**NOL6 – Nucleolar protein 6, Homo sapiens (entries 1 to 256 of 770)**

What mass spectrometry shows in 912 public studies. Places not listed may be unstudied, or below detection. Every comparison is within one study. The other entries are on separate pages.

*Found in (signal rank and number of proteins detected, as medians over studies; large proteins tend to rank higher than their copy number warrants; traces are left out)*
- skeletal muscle fibers | #170 of 1800 (3 studies, 100 to 460)
- TEX cells | #540 of 6800 (1 study)
- embryoid bodies | #730 of 7200 (1 study)
- KYSE-270 cells | #830 of 8300 (1 study)
- Flp-In 293 cells | #800 of 7700 (1 study)
- MDA-MB-435 cells | #420 of 2000 (1 study)
- A549 cells (Homo sapiens with Human adenovirus C serotype 5) | #720 of 5600 (1 study)
- K029A cells | #780 of 6600 (1 study)
- cardiac organoids | #790 of 6600 (1 study)
- naive pluripotent stem cells | #660 of 4300 (1 study)
- embryonic stem cells | #880 of 7100 (6 studies, 530 to 3100)
- SNU-C5 cells (Homo sapiens with Escherichia coli) | #1000 of 9100 (1 study)
- SNU-423 cells | #860 of 6600 (1 study)
- OV231 cells | #930 of 7200 (1 study)
- RH36 cells | #720 of 4300 (1 study)
- HMy2.C1R cells | #1000 of 7700 (1 study)
- SNU-C5 cells | #1000 of 8000 (1 study)
- fibroblasts (Homo sapiens with Human betaherpesvirus 5) | #1000 of 6900 (1 study)
- SU.86.86 cells | #1100 of 7900 (1 study)
- 1321N1 cells | #1300 of 11000 (1 study)
- 293T cells (Homo sapiens with Severe acute respiratory syndrome coronavirus 2) | #1100 of 7600 (1 study)
- CHP-212 cells | #540 of 1900 (1 study)
- HFFF2 cells (Homo sapiens with Human betaherpesvirus 5) | #1000 of 6800 (1 study)
- SCaBER cells | #920 of 5400 (1 study)
- cultured cancer cells | #1100 of 8300 (1 study)
- N/TERT-1 keratinocytes | #1000 of 6900 (1 study)
- Hep3B2.1-7 cells | #1000 of 6600 (1 study)
- LS180 cells | #1300 of 11000 (1 study)
- D283 Med cells | #1300 of 9600 (1 study)
- acute myeloid leukemia cells | #860 of 4300 (1 study)
- renal proximal tubular epithelial cells (Homo sapiens with BK polyomavirus) | #1100 of 7500 (1 study)
- induced pluripotent stem cells | #1100 of 7200 (19 studies, middle half 960 to 2000)
- urothelial cells | #1200 of 7500 (1 study)
- PEO1 cells | #1100 of 6300 (1 study)
- urothelial cells (Homo sapiens with BK polyomavirus) | #1200 of 7500 (1 study)
- renal proximal tubular epithelial cells | #1200 of 7500 (1 study)
- OCI-Ly1 cells | #1200 of 7900 (1 study)
- TIG-3 cells | #1200 of 6700 (1 study)
- RKO cells | #1000 of 5200 (9 studies, middle half 840 to 1500)
- VM-Cub-1 cells | #690 of 2400 (1 study)
- cancer cell lines | #1200 of 6900 (2 studies, 970 to 1400)
- UM-UC-3 cells | #930 of 4100 (2 studies, 840 to 1000)
- SK-N-BE(2) cells (Homo sapiens with Human alphaherpesvirus 3) | #1100 of 5600 (1 study)
- PSN1 cells | #1400 of 8900 (1 study)
- RC-K8 cells | #1300 of 7800 (1 study)
- T2 cells | #1000 of 4700 (1 study)
- U1 cells (Homo sapiens with Human immunodeficiency virus 1) | #1200 of 6400 (1 study)
- GP2d cells | #1200 of 6200 (1 study)
- NCI-H929 cells | #1400 of 8500 (1 study)
- colorectal cancer organoids | #1200 of 6300 (2 studies, 780 to 1600)
- JeKo-1 cells | #1100 of 5500 (1 study)
- SCC13 cells | #1000 of 4400 (1 study)
- PLB-985 cells | #1200 of 5900 (1 study)
- HT-29 cells | #1300 of 7100 (6 studies, 100 to 3100)
- KBM-7 cells | #1300 of 7500 (1 study)
- epithelial cells | #820 of 2900 (1 study)
- A375 cells | #1200 of 6000 (12 studies, middle half 920 to 1400)
- Huh7 cells (Homo sapiens with MERS coronavirus) | #1300 of 6900 (1 study)
- A375R cells | #1200 of 5600 (1 study)
- RMG-1 cells | #790 of 2500 (1 study)
- H9 embryonic stem cells | #1100 of 4600 (1 study)
- 1411H cells | #730 of 2100 (1 study)
- OCI-AML3 cells | #1100 of 4300 (3 studies, 910 to 1500)
- SK-MEL-28 cells | #1400 of 7000 (2 studies, 1300 to 1400)
- pancreatic cancer cells | #1300 of 6300 (3 studies, 400 to 1600)
- MEL202 R625G-DEG cells | #1500 of 7900 (1 study)
- HL-60 cells | #1200 of 5400 (5 studies, 500 to 2200)
- proximal tubular epithelial cells | #1400 of 6400 (1 study)
- LUHMES cells | #1200 of 4700 (2 studies, 1000 to 1300)
- stem cell-derived cerebral organoids | #1300 of 5600 (1 study)
- iPS cells | #1100 of 3800 (4 studies, 840 to 2500)
- low-grade serous ovarian cancer cells | #1000 of 3400 (1 study)
- OCI-AML2 cells | #1300 of 5200 (2 studies, 930 to 1600)
- giant cell tumor of bone cells | #1500 of 7000 (1 study)
- HEK293 Flp-In cells | #1600 of 8400 (1 study)
- HAP1 cells | #1500 of 7000 (12 studies, middle half 840 to 1800)
- 293T cells | #1300 of 5400 (2 studies, 1100 to 1500)
- SD-1 cells | #1300 of 5700 (1 study)
- H4 cells | #1200 of 5100 (1 study)
- MD55A3 cells | #1500 of 7700 (1 study)
- urothelial tumoroids | #1100 of 3800 (1 study)
- prostate tumor orthograft (Homo sapiens with Mus musculus) | #960 of 3000 (1 study)
- SW480 and SW620 cells | #1100 of 3700 (1 study)
- HMC3 cells | #1600 of 8100 (2 studies, 1500 to 1700)
- A549 cells (Homo sapiens with Influenza B virus) | #1300 of 5300 (1 study)
- OMM2.3 cells | #1000 of 3300 (1 study)
- SIG-M5 cells | #1400 of 5800 (1 study)
- HSC-6 cells | #1000 of 3200 (1 study)
- SKM-1 cells | #1400 of 6000 (1 study)
- mesenchymal stem cells | #1500 of 6900 (2 studies, 870 to 2100)
- Patu-T cells | #950 of 2800 (1 study)
- JJN-3 cells | #1700 of 8400 (1 study)
- CD8+ CAR-T cells | #1500 of 6400 (1 study)
- HepAD38 cells | #1200 of 4400 (1 study)
- KMS-34 cells | #1200 of 4700 (1 study)
- MelJuSo cells | #1300 of 5000 (2 studies, 1100 to 1500)
- KG-1 cells | #1400 of 6000 (1 study)
- KM12 cells | #1400 of 5500 (2 studies, 1100 to 1600)
- OE33 cells | #1200 of 4600 (2 studies, 800 to 1700)
- A431 cells | #1700 of 8000 (2 studies, 880 to 2500)
- Ewing sarcoma xenograft tumors (Homo sapiens with Mus musculus) | #1400 of 5600 (1 study)
- WPMY-1 cells | #1000 of 3100 (1 study)
- A549 cells (Homo sapiens with Simian adenovirus Y25 with Severe acute respiratory syndrome coronavirus 2) | #1500 of 6400 (1 study)
- LS174T cells | #1300 of 4700 (2 studies, 1200 to 1400)
- HD-MB03 cells | #1200 of 4300 (2 studies, 970 to 1500)
- 2102Ep cells | #1100 of 3200 (1 study)
- LNCaP cells | #1500 of 6000 (7 studies, 800 to 2800)
- tumor pericytes | #1400 of 5600 (1 study)
- QBI-293 cells | #1600 of 7000 (1 study)
- iPSC-derived cardiac cells | #1600 of 6800 (1 study)
- HT-1080 cells | #1400 of 5000 (5 studies, 1000 to 2600)
- SW620 cells | #1500 of 6500 (5 studies, 1100 to 3600)
- prostate cancer cells | #1800 of 8400 (2 studies, 1100 to 2400)
- HUVEC-CS cells | #1500 of 5900 (1 study)
- LNCaP AI cells | #1600 of 6700 (1 study)
- SUM159PT cells | #1400 of 5600 (5 studies, 650 to 2200)
- Ramos cells | #1300 of 4300 (4 studies, 1100 to 2600)
- HPAC cells | #1500 of 6100 (1 study)
- LN-229 cells | #1000 of 2900 (1 study)
- Huh7 cells (Homo sapiens with SARS coronavirus) | #1600 of 6500 (1 study)
- SF188 cells | #1000 of 2800 (1 study)
- MDA-MB-231-LM2 cells | #1500 of 5600 (1 study)
- lymphoblastoid cells | #1200 of 3600 (2 studies, 990 to 1400)
- ME-1 cells | #1500 of 5800 (1 study)
- NCI-H1568 cells | #1700 of 7200 (1 study)
- C1R cells | #940 of 2200 (1 study)
- RD cells | #1700 of 7700 (2 studies, 960 to 2500)
- A549 cells (Homo sapiens with Influenza A virus) | #1700 of 7100 (4 studies, 1200 to 2800)
- KM12L4a cells | #1500 of 5600 (1 study)
- HPNE cells | #1400 of 4900 (1 study)
- trophectoderm-like cells | #1900 of 8600 (1 study)
- EOL-1 cells | #1500 of 5900 (1 study)
- Huh1 cells | #1500 of 5900 (2 studies, 1200 to 1900)
- SK-MEL-2 cells | #1600 of 6600 (1 study)
- A549-hACE2 cells (Homo sapiens with Severe acute respiratory syndrome coronavirus 2) | #1700 of 6700 (1 study)
- foreskin fibroblasts | #1700 of 7200 (1 study)
- MCF10A cells | #1700 of 6800 (6 studies, 1100 to 3200)
- CD4+ T cells | #1800 of 7700 (2 studies, 480 to 3100)
- N/TERT keratinocytes | #1400 of 4700 (1 study)
- ChiPS4 cells | #1300 of 3900 (1 study)
- neuroblastoma cells | #1100 of 2700 (2 studies, 790 to 1300)
- valve interstitial cells | #1800 of 7600 (1 study)
- HPDE cells | #1000 of 2500 (1 study)
- ERα-CALUX cells | #1400 of 4700 (1 study)
- NLF cells | #1200 of 3600 (1 study)
- LS1034 cells | #1800 of 7900 (1 study)
- OCI-AML5 cells | #1600 of 5900 (1 study)
- T-ALL cells | #1400 of 4800 (2 studies, 700 to 2200)
- A549-hACE2 cells | #1700 of 6700 (1 study)
- gastric cancer cell lines | #1800 of 7500 (1 study)
- VCaP cells | #1700 of 6300 (2 studies, 1500 to 1800)
- HEL cells | #1500 of 5500 (1 study)
- HFFF2 cells | #1700 of 6700 (1 study)
- HEL92.1.7 cells | #1600 of 5800 (1 study)
- NALM-6 cells | #1900 of 8100 (1 study)
- Kasumi-1 cells | #1500 of 5200 (2 studies, 1400 to 1600)
- OV81.2 cells | #1800 of 7200 (1 study)
- fibroblasts | #1800 of 7300 (3 studies, 1500 to 2200)
- Caco-2 cells | #1700 of 6000 (4 studies, 1600 to 3300)
- KG-1a cells | #1700 of 6000 (1 study)
- U2OS cells | #1500 of 5000 (19 studies, middle half 990 to 2200)
- BJ-5ta cells | #1700 of 6400 (1 study)
- pluripotent stem cells | #1600 of 5600 (1 study)
- PL-21 cells | #1600 of 5700 (1 study)
- 451Lu cells | #1400 of 4000 (1 study)
- bone marrow mesenchymal stem cells | #1800 of 7100 (1 study)
- Huh7 cells (Homo sapiens with Severe acute respiratory syndrome coronavirus 2) | #1700 of 5900 (2 studies, 1000 to 2300)
- Burkitt lymphoma tumor | #1500 of 4900 (1 study)
- ML-2 cells | #1700 of 5800 (1 study)
- AsPC-1 cells | #1600 of 5300 (2 studies, 1400 to 1700)
- BxPC-3 cells | #1300 of 3400 (2 studies)
- MIA PaCa-2 cells | #1700 of 6100 (8 studies, middle half 1200 to 2100)
- KCNR cells | #2000 of 8700 (1 study)
- BT-20 cells | #2000 of 8100 (1 study)
- 1BR3-hTERT cells | #1900 of 7400 (1 study)
- SUIT-2.028 cells | #920 of 1700 (1 study)
- A673 cells | #1700 of 5900 (2 studies, 1200 to 2200)
- SK-N-BE(2)-C cells | #1500 of 4700 (1 study)
- HCT116 cells | #1700 of 5600 (30 studies, middle half 1200 to 2000)
- WM-266-4 cells | #1100 of 2500 (1 study)
- A2780 cells | #1900 of 7300 (3 studies, 1400 to 2600)
- HFFF-TERT fibroblasts (Homo sapiens with Human betaherpesvirus 5) | #1900 of 7000 (2 studies, 1700 to 2100)
- SH-SY5Y cells | #1900 of 7500 (13 studies, middle half 1500 to 2700)
- U937 cells | #1600 of 5400 (6 studies, 1300 to 2100)
- Huh7 cells | #1900 of 7400 (9 studies, middle half 1500 to 2700)
- NT2-D1 cells | #1600 of 4800 (1 study)
- SKOV3-IP1 cells | #1800 of 6300 (1 study)
- HaCaT cells | #2100 of 8400 (3 studies, 2000 to 3600)
- HBLAK cells | #1100 of 2400 (1 study)
- osteosarcoma cells | #1900 of 7100 (1 study)
- OKF6/TERT1 cells | #1400 of 4100 (1 study)
- T-REx-293 cells | #1900 of 7100 (2 studies, 1600 to 2200)
- A549 cells | #1800 of 6300 (26 studies, middle half 1400 to 2200)
- ACH-3P cells | #1200 of 2600 (1 study)
- ARPE-19 cells | #2100 of 8300 (1 study)
- NBL-S cells | #1400 of 3900 (1 study)
- diffuse intrinsic pontine glioma cells | #1200 of 2600 (1 study)
- MDA-MB-468 cells | #1700 of 5600 (5 studies, 610 to 1800)
- head and neck squamous cell carcinoma tumor | #2200 of 9200 (1 study)
- MM6 cells | #1800 of 5900 (1 study)
- T24 cells | #1500 of 4400 (4 studies, 600 to 4000)
- Hs 578T cells | #1700 of 5600 (2 studies, 1400 to 2000)
- OVCAR-3 cells | #2100 of 8700 (2 studies, 1400 to 2800)
- SK-MEL-147 cells | #2000 of 8000 (1 study)
- A-498 cells | #1700 of 5300 (2 studies)
- RCC4 cells | #1800 of 6300 (1 study)
- Panc-1 cells | #1900 of 6600 (5 studies, 1400 to 3000)
- CHME3 cells | #1400 of 3800 (1 study)
- HepG2 cells | #1800 of 6000 (20 studies, middle half 1300 to 2600)
- SK-MEL-239 cells | #1600 of 4700 (1 study)
- MFM223 and MDA-MB-231 cells | #1900 of 6900 (1 study)
- HEK293 cells | #1800 of 6200 (42 studies, middle half 1500 to 2300)
- peripheral blood leukemia cells | #1800 of 5600 (3 studies, 1800 to 2300)
- HCCLM3 cells | #1800 of 5800 (1 study)
- iPSC-derived endothelial cells | #1900 of 6700 (1 study)
- K562 cells | #1800 of 6000 (20 studies, middle half 1500 to 2100)
- CD34+ hematopoietic stem/progenitor cells | #2000 of 7000 (1 study)
- MEG-01 cells | #2000 of 7300 (2 studies, 1900 to 2100)
- RT-112 cells | #1200 of 2600 (2 studies, 990 to 1400)
- kidney tubular epithelial cells | #2300 of 9200 (1 study)
- HBEC3-KT cells | #1600 of 4600 (1 study)
- THP-1 cells (Homo sapiens with Semliki Forest virus) | #1700 of 4900 (1 study)
- liver sinusoidal endothelial cells | #2000 of 6800 (1 study)
- umbilical vein endothelial cells | #1800 of 5600 (4 studies, 830 to 3200)
- BLM cells | #2100 of 7700 (1 study)
- Mast97 cells | #2200 of 8700 (1 study)
- MO3.13 cells | #1200 of 2400 (2 studies, 1100 to 1200)
- cervical squamous cell carcinoma cells | #1900 of 6300 (1 study)
- CuFi-5 cells | #1500 of 3700 (1 study)
- TT cells | #2200 of 8100 (1 study)
- RS4;11 cells | #1800 of 5800 (1 study)
- RPMI-8226 cells | #1900 of 6200 (2 studies, 1600 to 2200)
- LP-1 cells | #2200 of 8100 (1 study)
- NCI-H1975 cells | #1800 of 5500 (2 studies, 1400 to 2100)
- peripheral blood AML blasts | #1800 of 5500 (1 study)
- NB4 cells | #1700 of 4900 (2 studies, 1300 to 2100)
- IMR-90 cells | #2100 of 7500 (1 study)
- SW480 cells | #2000 of 6700 (8 studies, middle half 1500 to 2400)
- bone marrow plasma cells | #1900 of 5900 (1 study)
- iPSC-derived midbrain progenitor cells | #2000 of 6700 (1 study)
- HUVEC | #2000 of 6500 (5 studies, 1500 to 3600)
- SW1463 cells | #2300 of 8600 (1 study)
- SW48 cells | #1400 of 3400 (1 study)
- WM239A cells | #2100 of 7200 (1 study)
- EBC-1 cells | #2100 of 7100 (1 study)
- GAMG cells | #2100 of 7000 (2 studies, 1900 to 2300)
- MAST109 cells | #2300 of 8700 (1 study)
- Jurkat cells | #2000 of 6500 (14 studies, middle half 1900 to 2400)
- patient-derived tumoroids | #2000 of 6600 (1 study)
- Calu-3 cells (Homo sapiens with Severe acute respiratory syndrome coronavirus 2) | #2200 of 7400 (4 studies, 1500 to 3200)
- HEK293T cells (Homo sapiens with Severe acute respiratory syndrome coronavirus 2) | #1800 of 5200 (1 study)
- MM.1S cells | #1900 of 5600 (8 studies, middle half 1700 to 2400)
- prostate cancer organoids | #2100 of 7100 (1 study)
- glioblastoma cells | #1900 of 5400 (4 studies, 1600 to 5600)
- CCRF-CEM cells | #1500 of 3600 (1 study)
- U-87 MG cells | #2200 of 7400 (3 studies, 1500 to 2800)